CAPN1 Uncharacterized protein in Cavia porcellus

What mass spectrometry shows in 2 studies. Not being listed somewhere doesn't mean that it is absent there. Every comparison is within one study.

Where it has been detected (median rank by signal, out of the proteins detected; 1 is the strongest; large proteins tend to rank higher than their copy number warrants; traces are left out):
* choroid	#410 of 6700 (1 study)
* sclera	#470 of 6100 (1 study)
* cochlea	#450 of 1300 (1 study)
* retina	#2300 of 6600 (1 study)